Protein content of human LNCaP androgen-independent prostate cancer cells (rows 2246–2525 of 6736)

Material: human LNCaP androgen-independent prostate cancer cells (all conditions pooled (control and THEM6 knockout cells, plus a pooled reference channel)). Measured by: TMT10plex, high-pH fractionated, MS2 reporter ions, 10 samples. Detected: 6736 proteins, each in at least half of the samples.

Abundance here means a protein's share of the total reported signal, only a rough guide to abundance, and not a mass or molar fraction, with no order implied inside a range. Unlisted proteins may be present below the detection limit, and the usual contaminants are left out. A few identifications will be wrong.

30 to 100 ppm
• Mth938 domain-containing protein (AAMDC) [Q9H7C9]
• Protein AATF (AATF) [Q9NY61]
• Iron-sulfur clusters transporter ABCB7, mitochondrial (ABCB7) [O75027]
• Acyl-CoA-binding domain-containing protein 5 (ACBD5) [Q5T8D3]
• Acyl-CoA-binding domain-containing protein 7 (ACBD7) [Q8N6N7]
• Acetyl-coenzyme A synthetase, cytoplasmic (ACSS2) [Q9NR19]
• Gamma-adducin (ADD3) [Q9UEY8]
• Protein argonaute-2 (AGO2) [Q9UKV8]
• Agrin (AGRN) [O00468]
• RAC-beta serine/threonine-protein kinase (AKT2) [P31751]
• DCC-interacting protein 13-beta (APPL2) [Q8NEU8]
• Rho GTPase-activating protein 12 (ARHGAP12) [Q8IWW6]
• Armadillo repeat-containing protein 1 (ARMC1) [Q9NVT9]
• Argininosuccinate lyase (ASL) [P04424]
• Probable phospholipid-transporting ATPase IIA (ATP9A) [O75110]
• Breast cancer anti-estrogen resistance protein 1 (BCAR1) [P56945]
• Bromodomain-containing protein 3 (BRD3) [Q15059]
• Ribosome biogenesis protein BRX1 homolog (BRIX1) [Q8TDN6]
• TATA-binding protein-associated factor 172 (BTAF1) [O14981]
• Calcium/calmodulin-dependent protein kinase type II subunit gamma (CAMK2G) [Q13555]
• Calmodulin-regulated spectrin-associated protein 1 (CAMSAP1) [Q5T5Y3]
• Adenylyl cyclase-associated protein 2 (CAP2) [P40123]
• Caspase-6 (CASP6) [P55212]
• E3 SUMO-protein ligase CBX4 (CBX4) [O00257]
• Cell division cycle protein 23 homolog (CDC23) [Q9UJX2]
• Cyclin-dependent kinase 9 (CDK9) [P50750]
• Charged multivesicular body protein 7 (CHMP7) [Q8WUX9]
• Chloride intracellular channel protein 4 (CLIC4) [Q9Y696]
• Citramalyl-CoA lyase, mitochondrial (CLYBL) [Q8N0X4]
• UMP-CMP kinase (CMPK1) [P30085]
• Cap-specific mRNA (nucleoside-2'-O-)-methyltransferase 1 (CMTR1) [Q8N1G2]
• Protein canopy homolog 2 (CNPY2) [Q9Y2B0]
• Protein canopy homolog 3 (CNPY3) [Q9BT09]
• Cytochrome c oxidase assembly factor 3 homolog, mitochondrial (COA3) [Q9Y2R0]
• Conserved oligomeric Golgi complex subunit 1 (COG1) [Q8WTW3]
• Conserved oligomeric Golgi complex subunit 2 (COG2) [Q14746]
• 2-methoxy-6-polyprenyl-1,4-benzoquinol methylase, mitochondrial (COQ5) [Q5HYK3]
• Atypical kinase COQ8A, mitochondrial (COQ8A) [Q8NI60]
• Coronin-1A (CORO1A) [P31146]
• Cyclic AMP-responsive element-binding protein 1 (CREB1/CREM) [P16220]
• Adapter molecule crk (CRK) [P46108]
• Cleavage stimulation factor subunit 1 (CSTF1) [Q05048]
• Cleavage stimulation factor subunit 3 (CSTF3) [Q12996]
• RNA polymerase II subunit A C-terminal domain phosphatase (CTDP1) [Q9Y5B0]
• dCTP pyrophosphatase 1 (DCTPP1) [Q9H773]
• Deoxyhypusine synthase (DHPS) [P49366]
• Pre-mRNA-splicing factor ATP-dependent RNA helicase PRP16 (DHX38) [Q92620]
• Dynein axonemal assembly factor 10 (DNAAF10) [Q96MX6]
• DnaJ homolog subfamily B member 6 (DNAJB6) [O75190]
• DnaJ homolog subfamily C member 11 (DNAJC11) [Q9NVH1]
• Dipeptidyl peptidase 9 (DPP9) [Q86TI2]
• Dihydropyrimidinase-related protein 3 (DPYSL3) [Q14195]
• Dual specificity protein phosphatase 3 (DUSP3) [P51452]
• Dual specificity tyrosine-phosphorylation-regulated kinase 1A (DYRK1A) [Q13627]
• Nondiscriminating glutamyl-tRNA synthetase EARS2, mitochondrial (EARS2) [Q5JPH6]
• Enoyl-CoA delta isomerase 2 (ECI2) [O75521]
• EH domain-containing protein 1 (EHD1) [Q9H4M9]
• Eukaryotic translation initiation factor 1 (EIF1/EIF1B) [P41567]
• Translation initiation factor eIF2B subunit epsilon (EIF2B5) [Q13144]
• Eukaryotic initiation factor 4A-II (EIF4A2) [Q14240]
• Elongator complex protein 1 (ELP1) [O95163]
• ER membrane protein complex subunit 10 (EMC10) [Q5UCC4]
• Endoplasmic reticulum membrane protein complex subunit 7 (EMC7) [Q9NPA0]
• Endonuclease domain-containing 1 protein (ENDOD1) [O94919]
• Gamma-enolase (ENO2) [P09104]
• Erbin (ERBIN) [Q96RT1]
• Endoplasmic reticulum-Golgi intermediate compartment protein 1 (ERGIC1) [Q969X5]
• Exocyst complex component 2 (EXOC2) [Q96KP1]
• Constitutive coactivator of PPAR-gamma-like protein 2 (FAM120C) [Q9NX05]
• Fermitin family homolog 2 (FERMT2) [Q96AC1]
• Peptidyl-prolyl cis-trans isomerase FKBP10 (FKBP10) [Q96AY3]
• Peptidyl-prolyl cis-trans isomerase FKBP5 (FKBP5) [Q13451]
• Formin-binding protein 4 (FNBP4) [Q8N3X1]
• RNA-binding protein FXR2 (FXR2) [P51116]
• UAP56-interacting factor (FYTTD1) [Q96QD9]
• Ribosome-releasing factor 2, mitochondrial (GFM2) [Q969S9]
• Glycolipid transfer protein (GLTP) [Q9NZD2]
• Cytokine-like nuclear factor N-PAC (GLYR1) [Q49A26]
• Glia maturation factor beta (GMFB) [P60983]
• Guanine nucleotide-binding protein G(I)/G(S)/G(O) subunit gamma-5 (GNG5) [P63218]
• Golgin subfamily A member 1 (GOLGA1) [Q92805]
• Golgi integral membrane protein 4 (GOLIM4) [O00461]
• Golgi phosphoprotein 3 (GOLPH3) [Q9H4A6]
• G patch domain-containing protein 4 (GPATCH4) [Q5T3I0]
• G-protein coupled receptor-associated sorting protein 2 (GPRASP2) [Q96D09]
• Phospholipid hydroperoxide glutathione peroxidase GPX4 (GPX4) [P36969]
• Glutathione S-transferase A2 (GSTA2/GSTA1) [P09210]
• General transcription factor 3C polypeptide 5 (GTF3C5) [Q9Y5Q8]
• Beta-glucuronidase (GUSB) [P08236]
• Histone H1t (H1-6) [P22492]
• HAUS augmin-like complex subunit 3 (HAUS3) [Q68CZ6]
• Holocytochrome c-type synthase (HCCS) [P53701]
• Protein deacetylase HDAC6 (HDAC6) [Q9UBN7]
• Haloacid dehalogenase-like hydrolase domain-containing protein 2 (HDHD2) [Q9H0R4]
• Heme-binding protein 1 (HEBP1) [Q9NRV9]
• Adenosine 5'-monophosphoramidase HINT2 (HINT2) [Q9BX68]
• High mobility group nucleosome-binding domain-containing protein 4 (HMGN4) [O00479]
• Heterogeneous nuclear ribonucleoprotein L-like (HNRNPLL) [Q8WVV9]
• Iron-sulfur cluster assembly factor IBA57, mitochondrial (IBA57) [Q5T440]
• Immunoglobulin-binding protein 1 (IGBP1) [P78318]
• Integrator complex subunit 7 (INTS7) [Q9NVH2]
• Interferon regulatory factor 2-binding protein 2 (IRF2BP2) [Q7Z5L9]
• Immunity-related GTPase family Q protein (IRGQ) [Q8WZA9]
• Kinesin-like protein KIF1C (KIF1C) [O43896]
• Kinesin-like protein KIF2A (KIF2A) [O00139]
• Lysine-rich nucleolar protein 1 (KNOP1) [Q1ED39]
• Importin subunit alpha-5 (KPNA1) [P52294]
• Serine beta-lactamase-like protein LACTB, mitochondrial (LACTB) [P83111]
• Lysosome-associated membrane glycoprotein 1 (LAMP1) [P11279]
• Leucine carboxyl methyltransferase 1 (LCMT1) [Q9UIC8]
• Phospholysine phosphohistidine inorganic pyrophosphate phosphatase (LHPP) [Q9H008]
• Protein lin-7 homolog C (LIN7C) [Q9NUP9]
• Lipase maturation factor 2 (LMF2) [Q9BU23]
• Leucyl-cystinyl aminopeptidase (LNPEP) [Q9UIQ6]
• Leucine-rich repeat-containing protein 40 (LRRC40) [Q9H9A6]
• U6 snRNA-associated Sm-like protein LSm2 (LSM2) [Q9Y333]
• U6 snRNA-associated Sm-like protein LSm8 (LSM8) [O95777]
• Leucine zipper transcription factor-like protein 1 (LZTFL1) [Q9NQ48]
• ADP-ribose glycohydrolase MACROD1 (MACROD1) [Q9BQ69]
• Melanoma-associated antigen D1 (MAGED1) [Q9Y5V3]
• Glycoprotein endo-alpha-1,2-mannosidase (MANEA) [Q5SRI9]
• Dual specificity mitogen-activated protein kinase kinase 4 (MAP2K4) [P45985]
• Chromatin modification-related protein MEAF6 (MEAF6) [Q9HAF1]
• Mediator of RNA polymerase II transcription subunit 1 (MED1) [Q15648]
• LRP chaperone MESD (MESD) [Q14696]
• Melanoma inhibitory activity protein 2 (MIA2) [Q96PC5]
• Protein MIX23 (MIX23) [Q4VC31]
• M-phase phosphoprotein 6 (MPHOSPH6) [Q99547]
• Myosin phosphatase Rho-interacting protein (MPRIP) [Q6WCQ1]
• Large ribosomal subunit protein bL17m (MRPL17) [Q9NRX2]
• Large ribosomal subunit protein uL3m (MRPL3) [P09001]
• Large ribosomal subunit protein mL43 (MRPL43) [Q8N983]
• Large ribosomal subunit protein mL49 (MRPL49) [Q13405]
• Large ribosomal subunit protein mL66 (MRPS18A) [Q9NVS2]
• RNA-binding protein Musashi homolog 2 (MSI2) [Q96DH6]
• Methylenetetrahydrofolate reductase (NADPH) (MTHFR) [P42898]
• Diphosphomevalonate decarboxylase (MVD) [P53602]
• Major vault protein (MVP) [Q14764]
• Unconventional myosin-Vc (MYO5C) [Q9NQX4]
• Nucleus accumbens-associated protein 1 (NACC1) [Q96RE7]
• NBAS subunit of NRZ tethering complex (NBAS) [A2RRP1]
• Nibrin (NBN) [O60934]
• Condensin-2 complex subunit G2 (NCAPG2) [Q86XI2]
• Nuclear cap-binding protein subunit 1 (NCBP1) [Q09161]
• NADH dehydrogenase [ubiquinone] 1 alpha subcomplex subunit 12 (NDUFA12) [Q9UI09]
• NADH dehydrogenase [ubiquinone] 1 beta subcomplex subunit 11, mitochondrial (NDUFB11) [Q9NX14]
• NADH dehydrogenase [ubiquinone] iron-sulfur protein 2, mitochondrial (NDUFS2) [O75306]
• NADH dehydrogenase [ubiquinone] iron-sulfur protein 4, mitochondrial (NDUFS4) [O43181]
• Nucleolus and neural progenitor protein (NEPRO) [Q6NW34]
• Nuclear factor related to kappa-B-binding protein (NFRKB) [Q6P4R8]
• Cysteine desulfurase (NFS1) [Q9Y697]
• Nipped-B-like protein (NIPBL) [Q6KC79]
• Nucleoside diphosphate kinase 3 (NME3) [Q13232]
• Nitric oxide-associated protein 1 (NOA1) [Q8NC60]
• Nucleolar complex protein 4 homolog (NOC4L) [Q9BVI4]
• Cytosolic purine 5'-nucleotidase (NT5C2) [P49902]
• N-terminal Xaa-Pro-Lys N-methyltransferase 1 (NTMT1) [Q9BV86]
• Protein numb homolog (NUMB) [P49757]
• Nucleoporin NUP188 (NUP188) [Q5SRE5]
• Nucleoporin Nup37 (NUP37) [Q8NFH4]
• Nucleoporin Nup43 (NUP43) [Q8NFH3]
• Protein OS-9 (OS9) [Q13438]
• Phosphofurin acidic cluster sorting protein 1 (PACS1) [Q6VY07]
• Polyadenylate-binding protein-interacting protein 1 (PAIP1) [Q9H074]
• Pre-mRNA cleavage complex 2 protein Pcf11 (PCF11) [O94913]
• Pyridoxal-dependent decarboxylase domain-containing protein 1 (PDXDC1) [Q6P996]
• Xaa-Pro dipeptidase (PEPD) [P12955]
• Peroxisomal biogenesis factor 3 (PEX3) [P56589]
• 6-phosphogluconolactonase (PGLS) [O95336]
• PHD finger protein 10 (PHF10) [Q8WUB8]
• PH-interacting protein (PHIP) [Q8WWQ0]
• Phosphatidylinositol 4,5-bisphosphate 3-kinase catalytic subunit beta isoform (PIK3CB) [P42338]
• Phosphatidylinositol 4-phosphate 5-kinase type-1 alpha (PIP5K1A) [Q99755]
• Putative phospholipase B-like 2 (PLBD2) [Q8NHP8]
• Mitochondrial-processing peptidase subunit beta (PMPCB) [O75439]
• DNA polymerase alpha catalytic subunit (POLA1) [P09884]
• Polymerase delta-interacting protein 2 (POLDIP2) [Q9Y2S7]
• DNA-directed RNA polymerase III subunit RPC2 (POLR3B) [Q9NW08]
• Peptidyl-prolyl cis-trans isomerase E (PPIE) [Q9UNP9]
• Protein phosphatase 1 regulatory subunit 21 (PPP1R21) [Q6ZMI0]
• Nuclear inhibitor of protein phosphatase 1 (PPP1R8) [Q12972]
• Calcineurin subunit B type 1 (PPP3R1) [P63098]
• Proline-rich protein PRCC (PRCC) [Q92733]
• Interferon-inducible double-stranded RNA-dependent protein kinase activator A (PRKRA) [O75569]
• Prosaposin (PSAP) [P07602]
• Proteasome subunit beta type-4 (PSMB4) [P28070]
• PSME3-interacting protein (PSME3IP1) [Q9GZU8]
• Tyrosine-protein phosphatase non-receptor type 2 (PTPN2) [P17706]
• Putative peptidyl-tRNA hydrolase PTRHD1 (PTRHD1) [Q6GMV3]
• Ras-related protein Rab-21 (RAB21) [Q9UL25]
• Ras-related protein Rab-39B (RAB39B) [Q96DA2]
• Prenylated Rab acceptor protein 1 (RABAC1) [Q9UI14]
• Double-strand-break repair protein rad21 homolog (RAD21) [O60216]
• Ras-related protein Ral-A (RALA) [P11233]
• Ran-binding protein 6 (RANBP6) [O60518]
• RNA-binding protein 8A (RBM8A) [Q9Y5S9]
• RNA binding motif protein, X-linked-like-1 (RBMXL1) [Q96E39]
• Replication factor C subunit 2 (RFC2) [P35250]
• 2-iminobutanoate/2-iminopropanoate deaminase (RIDA) [P52758]
• Ribosomal oxygenase 2 (RIOX2) [Q8IUF8]
• Ribonuclease H2 subunit A (RNASEH2A) [O75792]
• Ribonuclease T2 (RNASET2) [O00584]
• mRNA cap guanine-N(7) methyltransferase (RNMT) [O43148]
• Protein XRP2 (RP2) [O75695]
• Replication protein A 32 kDa subunit (RPA2) [P15927]
• RPA-interacting protein (RPAIN) [Q86UA6]
• Ribonuclease P protein subunit p30 (RPP30) [P78346]
• Ribonuclease P protein subunit p40 (RPP40) [O75818]
• Small ribosomal subunit protein eS27 (RPS27) [P42677]
• Ribosomal protein S6 kinase alpha-5 (RPS6KA5) [O75582]
• Ribosomal RNA processing protein 1 homolog A (RRP1) [P56182]
• RRP15-like protein (RRP15) [Q9Y3B9]
• Serine--tRNA ligase, mitochondrial (SARS2) [Q9NP81]
• Splicing factor, arginine/serine-rich 19 (SCAF1) [Q9H7N4]
• Protein SCO1 homolog, mitochondrial (SCO1) [O75880]
• Protein sel-1 homolog 1 (SEL1L) [Q9UBV2]
• Selenide, water dikinase 1 (SEPHS1) [P49903]
• Sodium/bile acid cotransporter 5 (SLC10A5) [Q5PT55]
• Electrogenic aspartate/glutamate antiporter SLC25A13, mitochondrial (SLC25A13) [Q9UJS0]
• Adenosine 3'-phospho 5'-phosphosulfate transporter 1 (SLC35B2) [Q8TB61]
• Sorting nexin-17 (SNX17) [Q15036]
• Sorcin (SRI) [P30626]
• Signal recognition particle 9 kDa protein (SRP9) [P49458]
• Serine/arginine-rich splicing factor 5 (SRSF5) [Q13243]
• Signal-transducing adaptor protein 2 (STAP2) [Q9UGK3]
• STEAP1 protein (STEAP1) [Q9UHE8]
• Stromal interaction molecule 1 (STIM1) [Q13586]
• Syntaxin-5 (STX5) [Q13190]
• SURP and G-patch domain-containing protein 1 (SUGP1) [Q8IWZ8]
• Protein SGT1 homolog (SUGT1) [Q9Y2Z0]
• Sulfite oxidase, mitochondrial (SUOX) [P51687]
• Surfeit locus protein 1 (SURF1) [Q15526]
• Polycomb protein SUZ12 (SUZ12) [Q15022]
• Synaptophysin-like protein 1 (SYPL1) [Q16563]
• Transforming acidic coiled-coil-containing protein 3 (TACC3) [Q9Y6A5]
• Ribosome quality control complex subunit TCF25 (TCF25) [Q9BQ70]
• Testis-expressed protein 10 (TEX10) [Q9NXF1]
• THO complex subunit 1 (THOC1) [Q96FV9]
• THO complex subunit 5 (THOC5) [Q13769]
• Serine/threonine-protein kinase tousled-like 2 (TLK2) [Q86UE8]
• Transmembrane emp24 domain-containing protein 2 (TMED2) [Q15363]
• Transmembrane protein 141 (TMEM141) [Q96I45]
• Transmembrane protein 43 (TMEM43) [Q9BTV4]
• Protein O-mannosyl-transferase TMTC3 (TMTC3) [Q6ZXV5]
• Transportin-2 (TNPO2) [O14787]
• Torsin-1A-interacting protein 1 (TOR1AIP1) [Q5JTV8]
• Quinone oxidoreductase PIG3 (TP53I3) [Q53FA7]
• TNF receptor-associated factor 2 (TRAF2) [Q12933]
• Trafficking protein particle complex subunit 3 (TRAPPC3) [O43617]
• Transcription intermediary factor 1-alpha (TRIM24) [O15164]
• E3 ubiquitin-protein ligase TRIP12 (TRIP12) [Q14669]
• CCA tRNA nucleotidyltransferase 1, mitochondrial (TRNT1) [Q96Q11]
• Pseudouridylate synthase TRUB1 (TRUB1) [Q8WWH5]
• Thiosulfate:glutathione sulfurtransferase (TSTD1) [Q8NFU3]
• Transcription termination factor 2 (TTF2) [Q9UNY4]
• Gamma-tubulin complex component 2 (TUBGCP2) [Q9BSJ2]
• Terminal uridylyltransferase 4 (TUT4) [Q5TAX3]
• UDP-N-acetylhexosamine pyrophosphorylase (UAP1) [Q16222]
• NEDD8-activating enzyme E1 catalytic subunit (UBA3) [Q8TBC4]
• Ubiquitin-conjugating enzyme E2 H (UBE2H) [P62256]
• Ubiquitin conjugation factor E4 A (UBE4A) [Q14139]
• UBX domain-containing protein 1 (UBXN1) [Q04323]
• Protein unc-119 homolog B (UNC119B) [A6NIH7]
• Ubiquitin carboxyl-terminal hydrolase 24 (USP24) [Q9UPU5]
• Vesicle-associated membrane protein 3 (VAMP3) [Q15836]
• Vang-like protein 1 (VANGL1) [Q8TAA9]
• Vacuolar ATPase assembly protein VMA12 (VMA12) [Q8N511]
• Vacuolar protein sorting-associated protein 18 homolog (VPS18) [Q9P253]
• Vacuolar protein sorting-associated protein 45 (VPS45) [Q9NRW7]
• Vacuolar protein sorting-associated protein 52 homolog (VPS52) [Q8N1B4]
• Vacuolar protein sorting-associated protein 53 homolog (VPS53) [Q5VIR6]
• WD repeat-containing protein 70 (WDR70) [Q9NW82]
• Methylosome protein WDR77 (WDR77) [Q9BQA1]
• Wolframin (WFS1) [O76024]
• Serine/threonine-protein kinase WNK1 (WNK1) [Q9H4A3]
• Xaa-Pro aminopeptidase 3 (XPNPEP3) [Q9NQH7]
• Transcriptional repressor protein YY1 (YY1) [P25490]
• Zinc finger and BTB domain-containing protein 7B (ZBTB7B) [O15156]
• Zinc finger C3HC-type protein 1 (ZC3HC1) [Q86WB0]
• Protein zwilch homolog (ZWILCH) [Q9H900]